== Proteome of untreated Bacillus subtilis PY79 lacking all stressosome components by clean deletion [1-330 of 1650] ==

Whole-cell protein content of an unstressed Bacillus subtilis PY79 strain in which every stressosome component has been removed: the RsbR paralogs RsbRA to RsbRD, the blue-light sensor YtvA and the phosphatase RsbP, with a clean deletion spanning rsbRA through rsbS. The stressosome normally holds the kinase RsbT and releases it under stress to switch on the general stress sigma factor sigma-B.

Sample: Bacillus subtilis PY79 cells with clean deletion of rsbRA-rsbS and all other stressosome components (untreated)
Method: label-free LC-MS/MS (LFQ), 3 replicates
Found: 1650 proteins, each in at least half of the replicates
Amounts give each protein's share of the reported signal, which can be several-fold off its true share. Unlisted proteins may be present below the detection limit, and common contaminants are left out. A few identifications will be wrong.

rank	gene name	protein name	amount (ppm)	seen in
1	tuf	Elongation factor Tu	47000	3/3
2	rplL	Large ribosomal subunit protein bL12	35000	3/3
3	rplE	Large ribosomal subunit protein uL5	20000	3/3
4	rpsE	Small ribosomal subunit protein uS5	18000	3/3
5	rpsG	Small ribosomal subunit protein uS7	17000	3/3
6	rplB	Large ribosomal subunit protein uL2	15000	3/3
7	tsf	Elongation factor Ts	15000	3/3
8	rpsC	Small ribosomal subunit protein uS3	14000	3/3
9	rpsT	Small ribosomal subunit protein bS20	13000	3/3
10	rpsH	Small ribosomal subunit protein uS8	13000	3/3
11	gapA	Glyceraldehyde-3-phosphate dehydrogenase 1	13000	3/3
12	rplU	Large ribosomal subunit protein bL21	12000	3/3
13	rpmD	Large ribosomal subunit protein uL30	12000	3/3
14	rplX	Large ribosomal subunit protein uL24	12000	3/3
15	rpsJ	Small ribosomal subunit protein uS10	11000	3/3
16	rplA	Large ribosomal subunit protein uL1	11000	3/3
17	rpsL	Small ribosomal subunit protein uS12	11000	3/3
18	hbs	DNA-binding protein HU 1	11000	3/3
19	fusA	Elongation factor G	11000	3/3
20	rpsP	Small ribosomal subunit protein bS16	10000	3/3
21	rplQ	Large ribosomal subunit protein bL17	10000	3/3
22	rplO	Large ribosomal subunit protein uL15	10000	3/3
23	rpsB	Small ribosomal subunit protein uS2	10000	3/3
24	rpsS	Small ribosomal subunit protein uS19	10000	3/3
25	ahpC	Alkyl hydroperoxide reductase C	9900	3/3
26	rplF	Large ribosomal subunit protein uL6	9900	3/3
27	rplD	Large ribosomal subunit protein uL4	9800	3/3
28	rpsD	Small ribosomal subunit protein uS4	9700	3/3
29	rpsI	Small ribosomal subunit protein uS9	9500	3/3
30	rpmC	Large ribosomal subunit protein uL29	9300	3/3
31	rplV	Large ribosomal subunit protein uL22	9200	3/3
32	rplK	Large ribosomal subunit protein uL11	9000	3/3
33	rpsF	Small ribosomal subunit protein bS6	8800	3/3
34	rpsK	Small ribosomal subunit protein uS11	8700	3/3
35	rplN	Large ribosomal subunit protein uL14	8600	3/3
36	rplC	Large ribosomal subunit protein uL3	8600	3/3
37	rplR	Large ribosomal subunit protein uL18	8300	3/3
38	rplM	Large ribosomal subunit protein uL13	8100	3/3
39	eno	Enolase	8000	3/3
40	tig	Trigger factor	7900	3/3
41	rplT	Large ribosomal subunit protein bL20	7800	3/3
42	rplJ	Large ribosomal subunit protein uL10	7600	3/3
43	groEL	Chaperonin GroEL	7500	3/3
44	rpmA	Large ribosomal subunit protein bL27	7300	3/3
45	fbaA	Probable fructose-bisphosphate aldolase	7200	3/3
46	acpA	Acyl carrier protein	7200	3/3
47	rpsO	Small ribosomal subunit protein uS15	7000	3/3
48	rpmE	Large ribosomal subunit protein bL31	6900	3/3
49	rplW	Large ribosomal subunit protein uL23	6600	3/3
50	rplS	Large ribosomal subunit protein bL19	6400	3/3
51	pdhA	Pyruvate dehydrogenase E1 component subunit alpha	6100	3/3
52	rpmI	Large ribosomal subunit protein bL35	6000	3/3
53	yugI	General stress protein 13	6000	3/3
54	pdhB	Pyruvate dehydrogenase E1 component subunit beta	5700	3/3
55	rpsM	Small ribosomal subunit protein uS13	5600	3/3
56	pdhC	Dihydrolipoyllysine-residue acetyltransferase component of pyruvate dehydrogenase complex	4800	3/3
57	pdhD	Dihydrolipoyl dehydrogenase	4400	3/3
58	ptsH	Phosphocarrier protein HPr	4300	3/3
59	abrB	Transition state regulatory protein AbrB	3900	3/3
60	dnaK	Chaperone protein DnaK	3800	3/3
61	rpsR	Small ribosomal subunit protein bS18	3500	3/3
62	rpoA	DNA-directed RNA polymerase subunit alpha	3200	3/3
63	pgk	Phosphoglycerate kinase	3000	3/3
64	tpiA	Triosephosphate isomerase	2900	3/3
65	groES	Co-chaperonin GroES	2900	3/3
66	rpsU	Small ribosomal subunit protein bS21	2900	3/3
67	yjlD	NADH dehydrogenase-like protein YjlD	2800	3/3
68	hag	Flagellin	2700	3/3
69	atpD	ATP synthase subunit beta	2700	3/3
70	ppiB	Peptidyl-prolyl cis-trans isomerase B	2600	3/3
71	atpA	ATP synthase subunit alpha	2500	3/3
72	pyk	Pyruvate kinase	2500	3/3
73	clpP	ATP-dependent Clp protease proteolytic subunit	2400	3/3
74	rpsQ	Small ribosomal subunit protein uS17	2300	3/3
75	ptsI	Phosphoenolpyruvate-protein phosphotransferase	2300	3/3
76	rplP	Large ribosomal subunit protein uL16	2300	3/3
77	rpmF	Large ribosomal subunit protein bL32	2300	3/3
78	mtlF	Mannitol-specific phosphotransferase enzyme IIA component	2300	3/3
79	frr	Ribosome-recycling factor	2300	3/3
80	infC	Translation initiation factor IF-3	2200	3/3
81	guaA	GMP synthase [glutamine-hydrolyzing]	2200	3/3
82	sufC	Vegetative protein 296	2200	3/3
83	rpoC	DNA-directed RNA polymerase subunit beta'	2200	3/3
84	glpD	Aerobic glycerol-3-phosphate dehydrogenase	2100	3/3
85	cmk	Cytidylate kinase	2000	3/3
86	yumC	Ferredoxin--NADP reductase 2	2000	3/3
87	ackA	Acetate kinase	2000	3/3
88	cshA	DEAD-box ATP-dependent RNA helicase CshA	2000	3/3
89	efp	Elongation factor P	1900	3/3
90	glnA	Glutamine synthetase	1800	3/3
91	fabI	Enoyl-[acyl-carrier-protein] reductase [NADH] FabI	1800	3/3
92	infA	Translation initiation factor IF-1	1800	3/3
93	pta	Phosphate acetyltransferase	1800	3/3
94	trxA	Thioredoxin	1800	3/3
95	rpmJ	Large ribosomal subunit protein bL36	1800	3/3
96	guaB	Inosine-5'-monophosphate dehydrogenase	1800	3/3
97	tkt	Transketolase	1800	3/3
98	metK	S-adenosylmethionine synthase	1800	3/3
99	lysS	Lysine--tRNA ligase	1700	3/3
100	rpmGA	Large ribosomal subunit protein bL33A	1700	3/3
101	yukE	Protein YukE	1600	3/3
102	ppaC	Manganese-dependent inorganic pyrophosphatase	1500	3/3
103	sufD	Iron-sulfur cluster assembly protein SufD	1500	3/3
104	fabF	3-oxoacyl-[acyl-carrier-protein] synthase 2	1500	3/3
105	tpx	Thiol peroxidase	1500	3/3
106	bipA	Large ribosomal subunit assembly factor BipA	1500	3/3
107	codY	Global transcriptional regulator CodY	1400	3/3
108	rpmB	Large ribosomal subunit protein bL28	1400	2/3
109	greA	Transcription elongation factor GreA	1400	3/3
110	yjlC	Uncharacterized protein YjlC	1400	3/3
111	prsA	Foldase protein PrsA	1400	3/3
112	qoxA	Quinol oxidase subunit 2	1300	3/3
113	dapH	2,3,4,5-tetrahydropyridine-2,6-dicarboxylate N-acetyltransferase	1300	3/3
114	rpoB	DNA-directed RNA polymerase subunit beta	1300	3/3
115	grpE	Protein GrpE	1300	3/3
116	yceD	General stress protein 16U	1300	3/3
117	asnS	Asparagine--tRNA ligase	1300	3/3
118	metQ	Methionine-binding lipoprotein MetQ	1200	3/3
119	sodA	Superoxide dismutase [Mn]	1200	3/3
120	sufB	Iron-sulfur cluster assembly protein SufB	1200	3/3
121	adk	Adenylate kinase	1200	3/3
122	gpmI	2,3-bisphosphoglycerate-independent phosphoglycerate mutase	1200	3/3
123	pnp	Polyribonucleotide nucleotidyltransferase	1200	3/3
124	ftsA	Cell division protein FtsA	1200	3/3
125	pfkA	ATP-dependent 6-phosphofructokinase	1200	3/3
126	yqgA	Cell wall-binding protein YqgA	1200	3/3
127	fabG	3-oxoacyl-[acyl-carrier-protein] reductase FabG	1200	3/3
128	ylmD	Purine nucleoside phosphorylase YlmD	1200	3/3
129	glpK	Glycerol kinase	1100	3/3
130	rnc	Ribonuclease 3	1100	3/3
131	pgi	Glucose-6-phosphate isomerase	1100	3/3
132	glyA	Serine hydroxymethyltransferase	1100	3/3
133	accB	Biotin carboxyl carrier protein of acetyl-CoA carboxylase	1100	3/3
134	clpE	ATP-dependent Clp protease ATP-binding subunit ClpE	1100	3/3
135	topA	DNA topoisomerase 1	1100	3/3
136	prs	Ribose-phosphate pyrophosphokinase	1100	3/3
137	glmS	Glutamine--fructose-6-phosphate aminotransferase [isomerizing]	1100	3/3
138	upp	Uracil phosphoribosyltransferase	1100	3/3
139	ptsG	PTS system glucose-specific EIICBA component	1100	3/3
140	infB	Translation initiation factor IF-2	1000	3/3
141	sufS	Cysteine desulfurase SufS	1000	3/3
142	yaaK	Nucleoid-associated protein YaaK	1000	3/3
143	cspC	Cold shock protein CspC	1000	3/3
144	ansB	Aspartate ammonia-lyase	980	3/3
145	gltC	Transcriptional dual regulator GltC	980	3/3
146	murAA	UDP-N-acetylglucosamine 1-carboxyvinyltransferase 1	950	3/3
147	atpH	ATP synthase subunit delta	950	3/3
148	nusA	Transcription termination/antitermination protein NusA	950	3/3
149	rpoE	DNA-directed RNA polymerase subunit delta	950	3/3
150	fumC	Fumarate hydratase class II	940	3/3
151	nadE	NH(3)-dependent NAD(+) synthetase	930	3/3
152	accD	Acetyl-coenzyme A carboxylase carboxyl transferase subunit beta	920	3/3
153	atpC	ATP synthase epsilon chain	920	3/3
154	ymfF	Probable inactive metalloprotease YmfF	920	3/3
155	fabHA	Beta-ketoacyl-[acyl-carrier-protein] synthase III 1	920	3/3
156	mdh	Malate dehydrogenase	920	3/3
157	gtaB	UTP--glucose-1-phosphate uridylyltransferase	910	3/3
158	ykuJ	Uncharacterized protein YkuJ	910	3/3
159	mbl	Cell shape-determining protein Mbl	900	3/3
160	pyrG	CTP synthase	900	3/3
161	clpX	ATP-dependent Clp protease ATP-binding subunit ClpX	890	3/3
162	gndA	6-phosphogluconate dehydrogenase, NADP(+)-dependent, decarboxylating	880	3/3
163	atpF	ATP synthase subunit b	880	3/3
164	yheA	UPF0342 protein YheA	870	3/3
165	gatA	Glutamyl-tRNA(Gln) amidotransferase subunit A	860	3/3
166	fabD	Malonyl CoA-acyl carrier protein transacylase	860	3/3
167	abh	Putative transition state regulator Abh	860	3/3
168	ytsJ	Bifunctional malic/malolactic enzyme	860	3/3
169	ykpA	Uncharacterized ABC transporter ATP-binding protein YkpA	850	3/3
170	nusG	Transcription termination/antitermination protein NusG	850	3/3
171	pgcA	Phosphoglucomutase	840	3/3
172	gatB	Aspartyl/glutamyl-tRNA(Asn/Gln) amidotransferase subunit B	830	3/3
173	yqjE	Uncharacterized protein YqjE	820	3/3
174	accC1	Biotin carboxylase 1	810	3/3
175	ftsZ	Cell division protein FtsZ	810	3/3
176	odhB	Dihydrolipoyllysine-residue succinyltransferase component of 2-oxoglutarate dehydrogenase complex	810	3/3
177	ileS	Isoleucine--tRNA ligase	800	3/3
178	ypfD	Small ribosomal subunit protein bS1 homolog	800	3/3
179	gltX	Glutamate--tRNA ligase	790	3/3
180	yneF	UPF0154 protein YneF	780	3/3
181	asnB	Asparagine synthetase [glutamine-hydrolyzing] 1	780	3/3
182	gcvH	Glycine cleavage system H protein	770	3/3
183	yrbF	Sec translocon accessory complex subunit YrbF	760	3/3
184	ahpF	NADH dehydrogenase	750	3/3
185	deoC	Deoxyribose-phosphate aldolase	750	3/3
186	aroB	3-dehydroquinate synthase	740	3/3
187	mreB	Cell shape-determining protein MreB	740	3/3
188	pyrH	Uridylate kinase	740	3/3
189	dltC	D-alanyl carrier protein	730	3/3
190	tal	Transaldolase	720	3/3
191	gabT	Probable 4-aminobutyrate aminotransferase	720	3/3
192	apt	Adenine phosphoribosyltransferase	720	3/3
193	rpoZ	DNA-directed RNA polymerase subunit omega	710	3/3
194	aroA	Protein AroA(G)	710	3/3
195	rplI	Large ribosomal subunit protein bL9	700	3/3
196	ytpR	Putative tRNA-binding protein YtpR	690	3/3
197	yutI	Putative nitrogen fixation protein YutI	690	3/3
198	hprT	Hypoxanthine-guanine phosphoribosyltransferase	690	3/3
199	gpsB	Cell cycle protein GpsB	680	3/3
200	tyrS1	Tyrosine--tRNA ligase 1	680	3/3
201	aspB	Aspartate aminotransferase	670	3/3
202	metG	Methionine--tRNA ligase	670	3/3
203	ychF	Ribosome-binding ATPase YchF	670	3/3
204	sigA	RNA polymerase sigma factor SigA	670	3/3
205	yoxD	Uncharacterized oxidoreductase YoxD	660	3/3
206	atpG	ATP synthase gamma chain	660	3/3
207	ytpP	Thioredoxin-like protein YtpP	660	3/3
208	speE	Polyamine aminopropyltransferase	660	3/3
209	rluB	Ribosomal large subunit pseudouridine synthase B	650	3/3
210	punA	Purine nucleoside phosphorylase 1	650	3/3
211	valS	Valine--tRNA ligase	640	3/3
212	ssbA	Single-stranded DNA-binding protein A	640	3/3
213	gatC	Glutamyl-tRNA(Gln) amidotransferase subunit C	640	3/3
214	yvgN	Glyoxal reductase	630	3/3
215	recA	Protein RecA	630	3/3
216	ykaA	UPF0111 protein YkaA	630	3/3
217	dltA	D-alanine--D-alanyl carrier protein ligase	630	3/3
218	pdp	Pyrimidine-nucleoside phosphorylase	620	3/3
219	pdxS	Pyridoxal 5'-phosphate synthase subunit PdxS	620	3/3
220	yqeI	Probable RNA-binding protein YqeI	610	3/3
221	deoD	Purine nucleoside phosphorylase DeoD-type	610	3/3
222	argS	Arginine--tRNA ligase	600	3/3
223	asd	Aspartate-semialdehyde dehydrogenase	600	3/3
224	proS	Proline--tRNA ligase	600	3/3
225	qoxB	Quinol oxidase subunit 1	590	3/3
226	yodC	Putative NAD(P)H nitroreductase YodC	590	3/3
227	rnjA	Ribonuclease J1	590	3/3
228	yqhY	Uncharacterized protein YqhY	590	3/3
229	odhA	2-oxoglutarate dehydrogenase E1 component	580	3/3
230	mtlD	Mannitol-1-phosphate 5-dehydrogenase	580	3/3
231	icd	Isocitrate dehydrogenase [NADP]	580	3/3
232	fer	Ferredoxin	580	3/3
233	yceC	Stress response protein SCP2	580	3/3
234	dnaC	Replicative DNA helicase DnaC	570	3/3
235	lytE	Probable peptidoglycan endopeptidase LytE	570	3/3
236	menB	1,4-dihydroxy-2-naphthoyl-CoA synthase	570	3/3
237	serS	Serine--tRNA ligase	570	3/3
238	yxkC	Uncharacterized protein YxkC	570	3/3
239	dapA	4-hydroxy-tetrahydrodipicolinate synthase	570	3/3
240	cspB	Cold shock protein CspB	560	3/3
241	cysS	Cysteine--tRNA ligase	560	3/3
242	leuS	Leucine--tRNA ligase	560	3/3
243	yqeY	Uncharacterized protein YqeY	560	3/3
244	thrS	Threonine--tRNA ligase 1	560	3/3
245	fabL	Enoyl-[acyl-carrier-protein] reductase [NADPH] FabL	560	3/3
246	ansA	L-asparaginase 1	560	3/3
247	spo0M	Sporulation-control protein spo0M	560	3/3
248	miaB	tRNA-2-methylthio-N(6)-dimethylallyladenosine synthase	540	3/3
249	trmFO	Methylenetetrahydrofolate--tRNA-(uracil-5-)-methyltransferase TrmFO	540	3/3
250	nos	Nitric oxide synthase oxygenase	540	3/3
251	yoeB	Uncharacterized protein YoeB	540	3/3
252	cutI	Copper-binding protein CutI	530	3/3
253	yfiY	Probable siderophore-binding lipoprotein YfiY	530	3/3
254	manP	PTS system mannose-specific EIIBCA component	530	3/3
255	zwf	Glucose-6-phosphate 1-dehydrogenase	520	3/3
256	alaS	Alanine--tRNA ligase	520	3/3
257	rimP	Ribosome maturation factor RimP	520	3/3
258	ydbP	Thioredoxin-like protein YdbP	520	3/3
259	murB	UDP-N-acetylenolpyruvoylglucosamine reductase	510	3/3
260	speB	Agmatinase	510	3/3
261	rho	Transcription termination factor Rho	500	3/3
262	dnaN	Beta sliding clamp	500	3/3
263	degU	Transcriptional regulatory protein DegU	490	3/3
264	wapA	tRNA nuclease WapA	490	3/3
265	treA	Trehalose-6-phosphate hydrolase	490	3/3
266	glmM	Phosphoglucosamine mutase	490	3/3
267	folD	Bifunctional protein FolD	480	3/3
268	opuAA	Glycine betaine transport ATP-binding protein OpuAA	480	3/3
269	fabHB	Beta-ketoacyl-[acyl-carrier-protein] synthase III 2	480	3/3
270	prfB	Peptide chain release factor 2	480	3/3
271	pgl	6-phosphogluconolactonase	480	3/3
272	divIVA	Septum site-determining protein DivIVA	470	3/3
273	nrdE	Ribonucleoside-diphosphate reductase subunit alpha	470	3/3
274	rbfA	Ribosome-binding factor A	470	3/3
275	der	GTPase Der	470	3/3
276	yeeI	Probable transcriptional regulatory protein YeeI	470	3/3
277	ftsH	ATP-dependent zinc metalloprotease FtsH	470	3/3
278	yjoA	Uncharacterized protein YjoA	470	3/3
279	drm	Phosphopentomutase	460	3/3
280	aspS	Aspartate--tRNA(Asp/Asn) ligase	460	3/3
281	folE	GTP cyclohydrolase 1	460	3/3
282	dnaJ	Chaperone protein DnaJ	460	3/3
283	murC	UDP-N-acetylmuramate--L-alanine ligase	450	3/3
284	rsmB	Probable ribosomal RNA small subunit methyltransferase B	450	3/3
285	prfA	Peptide chain release factor 1	450	3/3
286	walR	Transcriptional regulatory protein WalR	450	3/3
287	trxB	Thioredoxin reductase	450	3/3
288	plsC	1-acyl-sn-glycerol-3-phosphate acyltransferase	450	3/3
289	rsfS	Ribosomal silencing factor RsfS	450	3/3
290	yfhC	Putative NAD(P)H nitroreductase YfhC	440	3/3
291	yclQ	Petrobactin-binding protein YclQ	440	3/3
292	ddl	D-alanine--D-alanine ligase	440	3/3
293	clpC	Negative regulator of genetic competence ClpC/MecB	440	3/3
294	yurK	Uncharacterized HTH-type transcriptional regulator YurK	430	3/3
295	murE	UDP-N-acetylmuramoyl-L-alanyl-D-glutamate--2,6-diaminopimelate ligase	430	3/3
296	ytsP	Protein YtsP	430	3/3
297	pheS	Phenylalanine--tRNA ligase alpha subunit	430	3/3
298	tagD	Glycerol-3-phosphate cytidylyltransferase	420	3/3
299	hmoA	Heme-degrading monooxygenase HmoA	420	3/3
300	mtnN	5'-methylthioadenosine/S-adenosylhomocysteine nucleosidase	420	3/3
301	yqzC	Uncharacterized protein YqzC	420	3/3
302	lipA	Lipoyl synthase	420	3/3
303	pheT	Phenylalanine--tRNA ligase beta subunit	420	3/3
304	treP	PTS system trehalose-specific EIIBC component	420	3/3
305	floA	Flotillin-like protein FloA	410	3/3
306	dacA	D-alanyl-D-alanine carboxypeptidase DacA	410	3/3
307	ccpN	Transcriptional repressor CcpN	410	3/3
308	yacO	Putative TrmH family tRNA/rRNA methyltransferase YacO	410	3/3
309	luxS	S-ribosylhomocysteine lyase	410	3/3
310	plsX	Phosphate acyltransferase	410	3/3
311	glmU	Bifunctional protein GlmU	410	3/3
312	obg	GTPase Obg	400	3/3
313	rimI	Putative [ribosomal protein bS18]-alanine N-acetyltransferase	400	3/3
314	rok	Repressor Rok	400	3/3
315	yjbL	UPF0738 protein YjbL	390	3/3
316	cshB	DEAD-box ATP-dependent RNA helicase CshB	390	3/3
317	rnjB	Ribonuclease J2	390	3/3
318	yccF	Uncharacterized protein YccF	390	3/3
319	bfmBAA	2-oxoisovalerate dehydrogenase subunit alpha	390	3/3
320	tcdA	tRNA threonylcarbamoyladenosine dehydratase	390	3/3
321	yusI	Uncharacterized protein YusI	380	3/3
322	dapG	Aspartokinase 1	380	3/3
323	sufU	Zinc-dependent sulfurtransferase SufU	380	3/3
324	yqhL	Uncharacterized protein YqhL	380	3/3
325	salA	Iron-sulfur cluster carrier protein	380	3/3
326	glyS	Glycine--tRNA ligase beta subunit	380	3/3
327	srfAA	Surfactin synthase subunit 1	380	3/3
328	hemB	Delta-aminolevulinic acid dehydratase	380	3/3
329	purA	Adenylosuccinate synthetase	380	3/3
330	secA	Protein translocase subunit SecA	380	3/3

Ribosomal proteins, elongation factors and glycolytic enzymes make up the most abundant proteins, as in a normal growing bacterial cell.